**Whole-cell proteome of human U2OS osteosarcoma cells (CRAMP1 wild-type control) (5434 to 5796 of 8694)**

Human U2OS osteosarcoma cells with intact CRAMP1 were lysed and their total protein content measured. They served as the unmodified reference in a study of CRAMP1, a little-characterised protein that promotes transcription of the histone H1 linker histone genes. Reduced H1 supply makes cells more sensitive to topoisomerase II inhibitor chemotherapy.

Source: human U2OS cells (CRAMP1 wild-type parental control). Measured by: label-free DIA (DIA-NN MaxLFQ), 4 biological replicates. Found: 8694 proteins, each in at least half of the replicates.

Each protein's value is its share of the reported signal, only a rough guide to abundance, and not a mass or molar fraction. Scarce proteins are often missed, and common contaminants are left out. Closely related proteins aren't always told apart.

rank	gene name	accession	protein name	abundance (ppm)	found in
5434	CEP44	Q9C0F1	Centrosomal protein of 44 kDa	13	4/4
5435	FASTKD1	Q53R41	FAST kinase domain-containing protein 1, mitochondrial	13	4/4
5436	KLF13	Q9Y2Y9	Krueppel-like factor 13	13	4/4
5437	MSRB3	Q8IXL7	Methionine-R-sulfoxide reductase B3	13	4/4
5438	ACSS2	Q9NR19	Acetyl-coenzyme A synthetase, cytoplasmic	13	4/4
5439	LPIN3	Q9BQK8	Phosphatidate phosphatase LPIN3	13	4/4
5440	DDHD1	Q8NEL9	Phospholipase DDHD1	13	4/4
5441	LRR1	Q96L50	Leucine-rich repeat protein 1	13	4/4
5442	METAP1D	Q6UB28	Methionine aminopeptidase 1D, mitochondrial	13	4/4
5443	AP3M2	P53677	AP-3 complex subunit mu-2	13	4/4
5444	VPS35L	Q7Z3J2	VPS35 endosomal protein-sorting factor-like	13	4/4
5445	RAVER2	Q9HCJ3	Ribonucleoprotein PTB-binding 2	13	4/4
5446	NDUFAF4	Q9P032	NADH dehydrogenase [ubiquinone] 1 alpha subcomplex assembly factor 4	13	4/4
5447	TUBGCP5	Q96RT8	Gamma-tubulin complex component 5	13	4/4
5448	NAXD	Q8IW45	ATP-dependent (S)-NAD(P)H-hydrate dehydratase	13	4/4
5449	TAOK3	Q9H2K8	Serine/threonine-protein kinase TAO3	13	4/4
5450	STX10	O60499	Syntaxin-10	13	4/4
5451	CDK11A	Q9UQ88	Cyclin-dependent kinase 11A	13	4/4
5452	PCBD2	Q9H0N5	Pterin-4-alpha-carbinolamine dehydratase 2	13	4/4
5453	CLCN5	P51795	H(+)/Cl(-) exchange transporter 5	13	4/4
5454	KIAA0930	Q6ICG6	Uncharacterized protein KIAA0930	13	4/4
5455	PTPN3	P26045	Tyrosine-protein phosphatase non-receptor type 3	13	4/4
5456	CDC45	O75419	Cell division control protein 45 homolog	13	4/4
5457	SF3B6	Q9Y3B4	Splicing factor 3B subunit 6	13	4/4
5458	METTL2B	Q6P1Q9	tRNA N(3)-cytidine methyltransferase METTL2B	13	4/4
5459	ZBTB33	Q86T24	Transcriptional regulator Kaiso	13	4/4
5460	DTX2	Q86UW9	Probable E3 ubiquitin-protein ligase DTX2	13	4/4
5461	MMS22L	Q6ZRQ5	Protein MMS22-like	13	4/4
5462	CPTP	Q5TA50	Ceramide-1-phosphate transfer protein	13	4/4
5463	PARP16	Q8N5Y8	Protein mono-ADP-ribosyltransferase PARP16	13	4/4
5464	TSC22D1	Q15714	TSC22 domain family protein 1	13	4/4
5465	GOLGA4	Q13439	Golgin subfamily A member 4	13	4/4
5466	RABEP1	Q15276	Rab GTPase-binding effector protein 1	13	4/4
5467	TNRC18	O15417	Trinucleotide repeat-containing gene 18 protein	13	4/4
5468	CASKIN2	Q8WXE0	Caskin-2	13	4/4
5469	PRKAA2	P54646	5'-AMP-activated protein kinase catalytic subunit alpha-2	13	4/4
5470	ARMC5	Q96C12	Armadillo repeat-containing protein 5	13	4/4
5471	ALKBH8	Q96BT7	tRNA (carboxymethyluridine(34)-5-O)-methyltransferase ALKBH8	13	4/4
5472	TTC12	Q9H892	Tetratricopeptide repeat protein 12	13	4/4
5473	FAM222B	Q8WU58	Protein FAM222B	13	4/4
5474	TCTN3	Q6NUS6	Tectonic-3	13	4/4
5475	AUTS2	Q8WXX7	Autism susceptibility gene 2 protein	13	4/4
5476	CNOT6L	Q96LI5	CCR4-NOT transcription complex subunit 6-like	13	4/4
5477	WLS	Q5T9L3	Protein wntless homolog	13	4/4
5478	NCBP3	Q53F19	Nuclear cap-binding protein subunit 3	13	4/4
5479	LRRC4C	Q9HCJ2	Leucine-rich repeat-containing protein 4C	13	4/4
5480	PRDM2	Q13029	PR domain zinc finger protein 2	13	4/4
5481	CEBPZ	Q03701	CCAAT/enhancer-binding protein zeta	13	4/4
5482	NDRG4	Q9ULP0	Protein NDRG4	13	4/4
5483	ERCC6	Q03468	DNA excision repair protein ERCC-6	13	4/4
5484	WDR41	Q9HAD4	WD repeat-containing protein 41	13	4/4
5485	ILRUN	Q9H6K1	Protein ILRUN	13	4/4
5486	NFRKB	Q6P4R8	Nuclear factor related to kappa-B-binding protein	13	4/4
5487	RBMS2	Q15434	RNA-binding motif, single-stranded-interacting protein 2	13	4/4
5488	SENP1	Q9P0U3	Sentrin-specific protease 1	13	4/4
5489	AGPAT5	Q9NUQ2	1-acyl-sn-glycerol-3-phosphate acyltransferase epsilon	13	4/4
5490	SLC26A6	Q9BXS9	Solute carrier family 26 member 6	13	4/4
5491	INTS4	Q96HW7	Integrator complex subunit 4	13	4/4
5492	ZSWIM8	A7E2V4	Zinc finger SWIM domain-containing protein 8	13	4/4
5493	TRAF1	Q13077	TNF receptor-associated factor 1	13	4/4
5494	LARGE2	Q8N3Y3	Xylosyl- and glucuronyltransferase LARGE2	13	4/4
5495	METTL18	O95568	Histidine protein methyltransferase 1 homolog	13	4/4
5496	IFT122	Q9HBG6	Intraflagellar transport protein 122 homolog	13	4/4
5497	SLC25A16	P16260	Solute carrier family 25 member 16	13	4/4
5498	PRKD3	O94806	Serine/threonine-protein kinase D3	13	4/4
5499	KXD1	Q9BQD3	KxDL motif-containing protein 1	13	4/4
5500	MFF	Q9GZY8	Mitochondrial fission factor	13	4/4
5501	TEAD3	Q99594	Transcriptional enhancer factor TEF-5	13	4/4
5502	C1orf122	Q6ZSJ8	Uncharacterized protein C1orf122	13	4/4
5503	PRKG1	Q13976	cGMP-dependent protein kinase 1	13	4/4
5504	ALKBH6	Q3KRA9	Probable RNA/DNA demethylase ALKBH6	13	4/4
5505	AGPAT4	Q9NRZ5	1-acyl-sn-glycerol-3-phosphate acyltransferase delta	13	4/4
5506	PLA2G4A	P47712	Cytosolic phospholipase A2	13	4/4
5507	GTF2A1	P52655	Transcription initiation factor IIA subunit 1	13	4/4
5508	POLR1D	P0DPB5	Protein POLR1D, isoform 2	13	4/4
5509	CAMSAP2	Q08AD1	Calmodulin-regulated spectrin-associated protein 2	13	4/4
5510	IMUP	Q9GZP8	Immortalization up-regulated protein	13	4/4
5511	NEK3	P51956	Serine/threonine-protein kinase Nek3	13	4/4
5512	MAZ	P56270	Myc-associated zinc finger protein	13	4/4
5513	TAF1C	Q15572	TATA box-binding protein-associated factor RNA polymerase I subunit C	13	4/4
5514	ERBB2	P04626	Receptor tyrosine-protein kinase erbB-2	13	4/4
5515	LRRC42	Q9Y546	Leucine-rich repeat-containing protein 42	13	4/4
5516	MGA	Q8IWI9	MAX gene-associated protein	13	4/4
5517	HOMER1	Q86YM7	Homer protein homolog 1	13	4/4
5518	BLTP3A	Q6BDS2	Bridge-like lipid transfer protein family member 3A	13	4/4
5519	DNAJC3	Q13217	DnaJ homolog subfamily C member 3	13	4/4
5520	FHIP1A	Q05DH4	FHF complex subunit HOOK-interacting protein 1A	12	4/4
5521	NKIRAS1	Q9NYS0	NF-kappa-B inhibitor-interacting Ras-like protein 1	12	4/4
5522	ADAM9	Q13443	Disintegrin and metalloproteinase domain-containing protein 9	12	4/4
5523	ERCC4	Q92889	DNA repair endonuclease XPF	12	4/4
5524	TIMMDC1	Q9NPL8	Complex I assembly factor TIMMDC1, mitochondrial	12	4/4
5525	MGRN1	O60291	E3 ubiquitin-protein ligase MGRN1	12	4/4
5526	RSAD1	Q9HA92	Radical S-adenosyl methionine domain-containing protein 1, mitochondrial	12	4/4
5527	ATP2C1	P98194	Calcium-transporting ATPase type 2C member 1	12	4/4
5528	UTP23	Q9BRU9	rRNA-processing protein UTP23 homolog	12	4/4
5529	DIPK1A	Q5T7M9	Divergent protein kinase domain 1A	12	4/4
5530	PDK1	Q15118	[Pyruvate dehydrogenase (acetyl-transferring)] kinase isozyme 1, mitochondrial	12	4/4
5531	NUAK1	O60285	NUAK family SNF1-like kinase 1	12	4/4
5532	CEP41	Q9BYV8	Centrosomal protein of 41 kDa	12	4/4
5533	MRPS12	O15235	Small ribosomal subunit protein uS12m	12	4/4
5534	HPSE	Q9Y251	Heparanase	12	4/4
5535	TNC	P24821	Tenascin	12	4/4
5536	ARL5B	Q96KC2	ADP-ribosylation factor-like protein 5B	12	4/4
5537	GOLGA1	Q92805	Golgin subfamily A member 1	12	4/4
5538	PRAG1	Q86YV5	Inactive tyrosine-protein kinase PRAG1	12	4/4
5539	KIF5C	O60282	Kinesin heavy chain isoform 5C	12	4/4
5540	MBLAC2	Q68D91	Acyl-coenzyme A thioesterase MBLAC2	12	4/4
5541	NSMCE3	Q96MG7	Non-structural maintenance of chromosomes element 3 homolog	12	4/4
5542	PLPP3	O14495	Phospholipid phosphatase 3	12	4/4
5543	VPS8	Q8N3P4	Vacuolar protein sorting-associated protein 8 homolog	12	4/4
5544	SREBF2	Q12772	Sterol regulatory element-binding protein 2	12	4/4
5545	SLC33A1	O00400	Acetyl-coenzyme A transporter 1	12	4/4
5546	RTN4RL2	Q86UN3	Reticulon-4 receptor-like 2	12	4/4
5547	FAM184A	Q8NB25	Protein FAM184A	12	4/4
5548	CCDC174	Q6PII3	Coiled-coil domain-containing protein 174	12	4/4
5549	GOLIM4	O00461	Golgi integral membrane protein 4	12	4/4
5550	PRP4K	Q13523	Serine/threonine-protein kinase PRP4 homolog	12	4/4
5551	DTNBP1	Q96EV8	Dysbindin	12	4/4
5552	PKIB	Q9C010	cAMP-dependent protein kinase inhibitor beta	12	4/4
5553	MIA2	Q96PC5	Melanoma inhibitory activity protein 2	12	4/4
5554	DALRD3	Q5D0E6	DALR anticodon-binding domain-containing protein 3	12	4/4
5555	ANK2	Q01484	Ankyrin-2	12	4/4
5556	FAAP100	Q0VG06	Fanconi anemia core complex-associated protein 100	12	4/4
5557	NLRX1	Q86UT6	NLR family member X1	12	4/4
5558	CCDC43	Q96MW1	Coiled-coil domain-containing protein 43	12	4/4
5559	ADGRE5	P48960	Adhesion G protein-coupled receptor E5	12	4/4
5560	NHERF2	Q15599	Na(+)/H(+) exchange regulatory cofactor NHE-RF2	12	4/4
5561	MET	P08581	Hepatocyte growth factor receptor	12	4/4
5562	MAML1	Q92585	Mastermind-like protein 1	12	4/4
5563	PCCA	P05165	Propionyl-CoA carboxylase alpha chain, mitochondrial	12	4/4
5564	PIAS1	O75925	E3 SUMO-protein ligase PIAS1	12	4/4
5565	CHCHD3	Q9NX63	MICOS complex subunit MIC19	12	4/4
5566	SBF2	Q86WG5	Myotubularin-related protein 13	12	4/4
5567	TRIML2	Q8N7C3	Probable E3 ubiquitin-protein ligase TRIML2	12	4/4
5568	GPATCH2	Q9NW75	G patch domain-containing protein 2	12	4/4
5569	PROSER2	Q86WR7	Proline and serine-rich protein 2	12	4/4
5570	COIL	P38432	Coilin	12	4/4
5571	PPIL4	Q8WUA2	Peptidyl-prolyl cis-trans isomerase-like 4	12	4/4
5572	ZNF384	Q8TF68	Zinc finger protein 384	12	4/4
5573	POLE3	Q9NRF9	DNA polymerase epsilon subunit 3	12	4/4
5574	OXR1	Q8N573	Oxidation resistance protein 1	12	4/4
5575	TRIM22	Q8IYM9	E3 ubiquitin-protein ligase TRIM22	12	4/4
5576	GMEB1	Q9Y692	Glucocorticoid modulatory element-binding protein 1	12	4/4
5577	PTAR1	Q7Z6K3	Protein prenyltransferase alpha subunit repeat-containing protein 1	12	4/4
5578	FHIP1B	Q8N612	FHF complex subunit HOOK-interacting protein 1B	12	4/4
5579	ATXN1L	P0C7T5	Ataxin-1-like	12	4/4
5580	GYG2	O15488	Glycogenin-2	12	4/4
5581	AGFG2	O95081	Arf-GAP domain and FG repeat-containing protein 2	12	4/4
5582	ABL1	P00519	Tyrosine-protein kinase ABL1	12	4/4
5583	DHX32	Q7L7V1	Putative pre-mRNA-splicing factor ATP-dependent RNA helicase DHX32	12	4/4
5584	COQ3	Q9NZJ6	Ubiquinone biosynthesis O-methyltransferase, mitochondrial	12	4/4
5585	ZYG11B	Q9C0D3	Protein zyg-11 homolog B	12	4/4
5586	TTYH3	Q9C0H2	Protein tweety homolog 3	12	4/4
5587	SERPINE1	P05121	Plasminogen activator inhibitor 1	12	4/4
5588	R3HDM1	Q15032	R3H domain-containing protein 1	12	4/4
5589	TRIM4	Q9C037	E3 ubiquitin-protein ligase TRIM4	12	4/4
5590	OVCA2	Q8WZ82	Esterase OVCA2	12	4/4
5591	ABCD1	P33897	ATP-binding cassette sub-family D member 1	12	4/4
5592	GON4L	Q3T8J9	GON-4-like protein	12	4/4
5593	RC3H1	Q5TC82	Roquin-1	12	4/4
5594	THAP12	O43422	52 kDa repressor of the inhibitor of the protein kinase	12	4/4
5595	ARHGEF12	Q9NZN5	Rho guanine nucleotide exchange factor 12	12	4/4
5596	SENP6	Q9GZR1	Sentrin-specific protease 6	12	4/4
5597	POMK	Q9H5K3	Protein O-mannose kinase	12	4/4
5598	NIPBL	Q6KC79	Nipped-B-like protein	12	4/4
5599	GNG5	P63218	Guanine nucleotide-binding protein G(I)/G(S)/G(O) subunit gamma-5	12	4/4
5600	PCF11	O94913	Pre-mRNA cleavage complex 2 protein Pcf11	12	4/4
5601	PIK3CD	O00329	Phosphatidylinositol 4,5-bisphosphate 3-kinase catalytic subunit delta isoform	12	4/4
5602	SEC11C	Q9BY50	Signal peptidase complex catalytic subunit SEC11C	12	4/4
5603	ACBD6	Q9BR61	Acyl-CoA-binding domain-containing protein 6	12	4/4
5604	THTPA	Q9BU02	Thiamine-triphosphatase	12	4/4
5605	COA7	Q96BR5	Cytochrome c oxidase assembly factor 7	12	4/4
5606	PIP4K2B	P78356	Phosphatidylinositol 5-phosphate 4-kinase type-2 beta	12	4/4
5607	ICE1	Q9Y2F5	Little elongation complex subunit 1	12	4/4
5608	SELENOM	Q8WWX9	Selenoprotein M	12	4/4
5609	PKP4	Q99569	Plakophilin-4	12	4/4
5610	DENND4A	Q7Z401	C-myc promoter-binding protein	12	4/4
5611	ABCB1	P08183	ATP-dependent translocase ABCB1	12	4/4
5612	ZHX1	Q9UKY1	Zinc fingers and homeoboxes protein 1	12	4/4
5613	ALMS1	Q8TCU4	Centrosome-associated protein ALMS1	12	4/4
5614	MSL1	Q68DK7	Male-specific lethal 1 homolog	12	4/4
5615	TRDMT1	O14717	tRNA (cytosine(38)-C(5))-methyltransferase	12	4/4
5616	SMC6	Q96SB8	Structural maintenance of chromosomes protein 6	12	4/4
5617	PSEN1	P49768	Presenilin-1	12	4/4
5618	FOSL2	P15408	Fos-related antigen 2	12	4/4
5619	SEMA6B	Q9H3T3	Semaphorin-6B	12	4/4
5620	PTOV1	Q86YD1	Prostate tumor-overexpressed gene 1 protein	12	4/4
5621	COQ7	Q99807	NADPH-dependent 3-demethoxyubiquinone 3-hydroxylase, mitochondrial	12	4/4
5622	ALG12	Q9BV10	Dol-P-Man:Man(7)GlcNAc(2)-PP-Dol alpha-1,6-mannosyltransferase	12	4/4
5623	CTCF	P49711	Transcriptional repressor CTCF	12	4/4
5624	IVNS1ABP	Q9Y6Y0	Influenza virus NS1A-binding protein	12	4/4
5625	CDC7	O00311	Cell division cycle 7-related protein kinase	12	4/4
5626	GMEB2	Q9UKD1	Glucocorticoid modulatory element-binding protein 2	12	4/4
5627	MAN2B2	Q9Y2E5	Epididymis-specific alpha-mannosidase	12	4/4
5628	SUPT20H	Q8NEM7	Transcription factor SPT20 homolog	12	4/4
5629	ZMYM3	Q14202	Zinc finger MYM-type protein 3	12	4/4
5630	DCAF13	Q9NV06	DDB1- and CUL4-associated factor 13	12	4/4
5631	BLOC1S5	Q8TDH9	Biogenesis of lysosome-related organelles complex 1 subunit 5	12	4/4
5632	STAMBPL1	Q96FJ0	AMSH-like protease	12	4/4
5633	SEPHS2	Q99611	Selenide, water dikinase 2	12	4/4
5634	LRRC41	Q15345	Leucine-rich repeat-containing protein 41	12	4/4
5635	INTS12	Q96CB8	Integrator complex subunit 12	12	4/4
5636	RALGPS2	Q86X27	Ras-specific guanine nucleotide-releasing factor RalGPS2	12	4/4
5637	DVL1	O14640	Segment polarity protein dishevelled homolog DVL-1	12	4/4
5638	PRUNE1	Q86TP1	Exopolyphosphatase PRUNE1	12	4/4
5639	ZNF318	Q5VUA4	Zinc finger protein 318	12	4/4
5640	SLC35B1	P78383	Solute carrier family 35 member B1	12	4/4
5641	ANKRD49	Q8WVL7	Ankyrin repeat domain-containing protein 49	12	4/4
5642	ODR4	Q5SWX8	Protein odr-4 homolog	12	4/4
5643	RMC1	Q96DM3	Regulator of MON1-CCZ1 complex	12	4/4
5644	KIDINS220	Q9ULH0	Kinase D-interacting substrate of 220 kDa	12	4/4
5645	CLEC16A	Q2KHT3	Protein CLEC16A	12	4/4
5646	CLN5	O75503	Bis(monoacylglycero)phosphate synthase CLN5	12	4/4
5647	NDUFB1	O75438	NADH dehydrogenase [ubiquinone] 1 beta subcomplex subunit 1	12	4/4
5648	HAUS6	Q7Z4H7	HAUS augmin-like complex subunit 6	12	4/4
5649	ZC3H18	Q86VM9	Zinc finger CCCH domain-containing protein 18	12	4/4
5650	LRRC1	Q9BTT6	Leucine-rich repeat-containing protein 1	12	4/4
5651	MPV17L2	Q567V2	Mpv17-like protein 2	12	4/4
5652	STK39	Q9UEW8	STE20/SPS1-related proline-alanine-rich protein kinase	12	4/4
5653	OASL	Q15646	2'-5'-oligoadenylate synthase-like protein	12	4/4
5654	PTPRS	Q13332	Receptor-type tyrosine-protein phosphatase S	12	4/4
5655	RNASET2	O00584	Ribonuclease T2	12	4/4
5656	CNTNAP3	Q9BZ76	Contactin-associated protein-like 3	12	4/4
5657	ATP5IF1	Q9UII2	ATPase inhibitor, mitochondrial	12	4/4
5658	FIGN	Q5HY92	Fidgetin	12	4/4
5659	NFASC	O94856	Neurofascin	12	4/4
5660	TMCC1	O94876	Transmembrane and coiled-coil domains protein 1	12	4/4
5661	MPHOSPH10	O00566	U3 small nucleolar ribonucleoprotein protein MPP10	12	4/4
5662	HEXD	Q8WVB3	Hexosaminidase D	12	4/4
5663	KLHDC3	Q9BQ90	Kelch domain-containing protein 3	12	4/4
5664	MICA	Q29983	MHC class I polypeptide-related sequence A	12	4/4
5665	ATG13	O75143	Autophagy-related protein 13	12	4/4
5666	PRKCQ	Q04759	Protein kinase C theta type	12	4/4
5667	PHAF1	Q9BSU1	Phagosome assembly factor 1	12	4/4
5668	MAP2K6	P52564	Dual specificity mitogen-activated protein kinase kinase 6	12	4/4
5669	TMX4	Q9H1E5	Thioredoxin-related transmembrane protein 4	12	4/4
5670	SCARB2	Q14108	Lysosome membrane protein 2	12	4/4
5671	N4BP2	Q86UW6	NEDD4-binding protein 2	12	4/4
5672	PIAS2	O75928	E3 SUMO-protein ligase PIAS2	12	4/4
5673	FLVCR1	Q9Y5Y0	Choline/ethanolamine transporter FLVCR1	12	4/4
5674	ZNF346	Q9UL40	Zinc finger protein 346	12	4/4
5675	AP5M1	Q9H0R1	AP-5 complex subunit mu-1	12	4/4
5676	ST7	Q9NRC1	Suppressor of tumorigenicity 7 protein	12	4/4
5677	MAPKBP1	O60336	Mitogen-activated protein kinase-binding protein 1	12	4/4
5678	PRPF39	Q86UA1	Pre-mRNA-processing factor 39	12	4/4
5679	UBR3	Q6ZT12	E3 ubiquitin-protein ligase UBR3	12	4/4
5680	NBR1	Q14596	Next to BRCA1 gene 1 protein	12	4/4
5681	GSK3A	P49840	Glycogen synthase kinase-3 alpha	12	4/4
5682	UTP6	Q9NYH9	U3 small nucleolar RNA-associated protein 6 homolog	12	4/4
5683	DCAF11	Q8TEB1	DDB1- and CUL4-associated factor 11	12	4/4
5684	RAB4B	P61018	Ras-related protein Rab-4B	12	4/4
5685	DNLZ	Q5SXM8	DNL-type zinc finger protein	12	4/4
5686	NUBPL	Q8TB37	Iron-sulfur cluster transfer protein NUBPL	12	4/4
5687	SNX16	P57768	Sorting nexin-16	12	4/4
5688	RPAP2	Q8IXW5	Putative RNA polymerase II subunit B1 CTD phosphatase RPAP2	12	4/4
5689	TSTD1	Q8NFU3	Thiosulfate:glutathione sulfurtransferase	12	4/4
5690	CDCA2	Q69YH5	Cell division cycle-associated protein 2	12	4/4
5691	MRPL30	Q8TCC3	Large ribosomal subunit protein uL30m	12	4/4
5692	KMT2A	Q03164	Histone-lysine N-methyltransferase 2A	11	4/4
5693	HECTD4	Q9Y4D8	Probable E3 ubiquitin-protein ligase HECTD4	11	4/4
5694	CCPG1	Q9ULG6	Cell cycle progression protein 1	11	4/4
5695	B4GALT7	Q9UBV7	Beta-1,4-galactosyltransferase 7	11	4/4
5696	CIR1	Q86X95	Corepressor interacting with RBPJ 1	11	4/4
5697	FGGY	Q96C11	FGGY carbohydrate kinase domain-containing protein	11	4/4
5698	TENT4B	Q8NDF8	Terminal nucleotidyltransferase 4B	11	4/4
5699	SNTA1	Q13424	Alpha-1-syntrophin	11	4/4
5700	CHEK2	O96017	Serine/threonine-protein kinase Chk2	11	4/4
5701	NCOA2	Q15596	Nuclear receptor coactivator 2	11	4/4
5702	NAT9	Q9BTE0	Alpha/beta-tubulin-N-acetyltransferase 9	11	4/4
5703	CTC1	Q2NKJ3	CST complex subunit CTC1	11	4/4
5704	KRR1	Q13601	KRR1 small subunit processome component homolog	11	4/4
5705	FOXP4	Q8IVH2	Forkhead box protein P4	11	4/4
5706	APC	P25054	Adenomatous polyposis coli protein	11	4/4
5707	ALS2	Q96Q42	Alsin	11	4/4
5708	RASSF7	Q02833	Ras association domain-containing protein 7	11	4/4
5709	INO80E	Q8NBZ0	INO80 complex subunit E	11	4/4
5710	DOLPP1	Q86YN1	Dolichyldiphosphatase 1	11	2/4
5711	RWDD1	Q9H446	RWD domain-containing protein 1	11	4/4
5712	CHKA	P35790	Choline kinase alpha	11	4/4
5713	ASB6	Q9NWX5	Ankyrin repeat and SOCS box protein 6	11	4/4
5714	MTCL2	O94964	Microtubule cross-linking factor 2	11	4/4
5715	AASDH	Q4L235	Beta-alanine-activating enzyme	11	4/4
5716	CHMP2B	Q9UQN3	Charged multivesicular body protein 2b	11	4/4
5717	PEAK1	Q9H792	Inactive tyrosine-protein kinase PEAK1	11	4/4
5718	ZMYND8	Q9ULU4	MYND-type zinc finger-containing chromatin reader ZMYND8	11	4/4
5719	RMND5A	Q9H871	E3 ubiquitin-protein transferase RMND5A	11	4/4
5720	MTM1	Q13496	Myotubularin	11	4/4
5721	MSI2	Q96DH6	RNA-binding protein Musashi homolog 2	11	4/4
5722	KCMF1	Q9P0J7	E3 ubiquitin-protein ligase KCMF1	11	4/4
5723	PLEKHA2	Q9HB19	Pleckstrin homology domain-containing family A member 2	11	4/4
5724	GTPBP4	Q9BZE4	GTP-binding protein 4	11	4/4
5725	HPS5	Q9UPZ3	BLOC-2 complex member HPS5	11	4/4
5726	MAU2	Q9Y6X3	MAU2 chromatid cohesion factor homolog	11	4/4
5727	POLR1F	Q3B726	DNA-directed RNA polymerase I subunit RPA43	11	4/4
5728	GRPEL2	Q8TAA5	GrpE protein homolog 2, mitochondrial	11	4/4
5729	POC1A	Q8NBT0	POC1 centriolar protein homolog A	11	4/4
5730	DOCK2	Q92608	Dedicator of cytokinesis protein 2	11	4/4
5731	MED13L	Q71F56	Mediator of RNA polymerase II transcription subunit 13-like	11	4/4
5732	IFT56	A0AVF1	Intraflagellar transport protein 56	11	4/4
5733	TECPR1	Q7Z6L1	Tectonin beta-propeller repeat-containing protein 1	11	4/4
5734	SYNPO2L	Q9H987	Synaptopodin 2-like protein	11	2/4
5735	TRMT10A	Q8TBZ6	tRNA methyltransferase 10 homolog A	11	4/4
5736	MSH3	P20585	DNA mismatch repair protein Msh3	11	4/4
5737	CWF19L2	Q2TBE0	CWF19-like protein 2	11	4/4
5738	AP5S1	Q9NUS5	AP-5 complex subunit sigma-1	11	4/4
5739	METTL9	Q9H1A3	Protein-L-histidine N-pros-methyltransferase	11	4/4
5740	FCHO2	Q0JRZ9	F-BAR domain only protein 2	11	4/4
5741	FAM118B	Q9BPY3	Protein FAM118B	11	4/4
5742	FAM111A	Q96PZ2	Serine protease FAM111A	11	4/4
5743	DTD2	Q96FN9	D-aminoacyl-tRNA deacylase 2	11	3/4
5744	UBE2A	P49459	Ubiquitin-conjugating enzyme E2 A	11	4/4
5745	PTRH1	Q86Y79	Peptidyl-tRNA hydrolase	11	4/4
5746	CAVIN2	O95810	Caveolae-associated protein 2	11	4/4
5747	PABPC5	Q96DU9	Polyadenylate-binding protein 5	11	4/4
5748	PAM	P19021	Peptidyl-glycine alpha-amidating monooxygenase	11	4/4
5749	SCD5	Q86SK9	Stearoyl-CoA desaturase 5	11	4/4
5750	ULK1	O75385	Serine/threonine-protein kinase ULK1	11	4/4
5751	HTRA1	Q92743	Serine protease HTRA1	11	4/4
5752	DROSHA	Q9NRR4	Ribonuclease 3	11	4/4
5753	BAP1	Q92560	Ubiquitin carboxyl-terminal hydrolase BAP1	11	4/4
5754	RASA2	Q15283	Ras GTPase-activating protein 2	11	4/4
5755	ZMYM2	Q9UBW7	Zinc finger MYM-type protein 2	11	4/4
5756	OGFOD3	Q6PK18	2-oxoglutarate and iron-dependent oxygenase domain-containing protein 3	11	4/4
5757	RALGAPB	Q86X10	Ral GTPase-activating protein subunit beta	11	4/4
5758	CNNM4	Q6P4Q7	Metal transporter CNNM4	11	4/4
5759	CSGALNACT2	Q8N6G5	Chondroitin sulfate N-acetylgalactosaminyltransferase 2	11	4/4
5760	INTS6	Q9UL03	Integrator complex subunit 6	11	4/4
5761	CHPF	Q8IZ52	Chondroitin sulfate synthase 2	11	4/4
5762	PHLPP2	Q6ZVD8	PH domain leucine-rich repeat-containing protein phosphatase 2	11	4/4
5763	TRAF3IP2	O43734	E3 ubiquitin ligase TRAF3IP2	11	4/4
5764	PSRC1	Q6PGN9	Proline/serine-rich coiled-coil protein 1	11	4/4
5765	PPP2R3C	Q969Q6	Serine/threonine-protein phosphatase 2A regulatory subunit B'' subunit gamma	11	4/4
5766	TOR4A	Q9NXH8	Torsin-4A	11	4/4
5767	ANKRD13D	Q6ZTN6	Ankyrin repeat domain-containing protein 13D	11	4/4
5768	EDRF1	Q3B7T1	Erythroid differentiation-related factor 1	11	4/4
5769	GGT7	Q9UJ14	Glutathione hydrolase 7	11	4/4
5770	TRAPPC9	Q96Q05	Trafficking protein particle complex subunit 9	11	4/4
5771	SENP3	Q9H4L4	Sentrin-specific protease 3	11	4/4
5772	EPPK1	P58107	Epiplakin	11	4/4
5773	FAS	P25445	Tumor necrosis factor receptor superfamily member 6	11	4/4
5774	NEURL4	Q96JN8	Neuralized-like protein 4	11	4/4
5775	TIAM1	Q13009	Rho guanine nucleotide exchange factor TIAM1	11	4/4
5776	WARS2	Q9UGM6	Tryptophan--tRNA ligase, mitochondrial	11	4/4
5777	SUPT7L	O94864	STAGA complex 65 subunit gamma	11	4/4
5778	LRRC8C	Q8TDW0	Volume-regulated anion channel subunit LRRC8C	11	4/4
5779	APPL2	Q8NEU8	DCC-interacting protein 13-beta	11	4/4
5780	NAV3	Q8IVL0	Neuron navigator 3	11	4/4
5781	CEP135	Q66GS9	Centrosomal protein of 135 kDa	11	4/4
5782	C3orf38	Q5JPI3	Uncharacterized protein C3orf38	11	4/4
5783	DCAF10	Q5QP82	DDB1- and CUL4-associated factor 10	11	4/4
5784	SLC39A6	Q13433	Zinc transporter ZIP6	11	4/4
5785	UBA7	P41226	Ubiquitin-like modifier-activating enzyme 7	11	4/4
5786	HAUS3	Q68CZ6	HAUS augmin-like complex subunit 3	11	4/4
5787	SEC62	Q99442	Translocation protein SEC62	11	4/4
5788	LLGL2	Q6P1M3	LLGL scribble cell polarity complex component 2	11	4/4
5789	CCN1	O00622	CCN family member 1	11	4/4
5790	FYCO1	Q9BQS8	FYVE and coiled-coil domain-containing protein 1	11	4/4
5791	LAMTOR2	Q9Y2Q5	Ragulator complex protein LAMTOR2	11	4/4
5792	GPCPD1	Q9NPB8	Glycerophosphocholine phosphodiesterase GPCPD1	11	4/4
5793	CARD10	Q9BWT7	Caspase recruitment domain-containing protein 10	11	4/4
5794	UACA	Q9BZF9	Uveal autoantigen with coiled-coil domains and ankyrin repeats	11	4/4
5795	METTL14	Q9HCE5	N(6)-adenosine-methyltransferase non-catalytic subunit METTL14	11	4/4
5796	SLC30A9	Q6PML9	Proton-coupled zinc antiporter SLC30A9, mitochondrial	11	4/4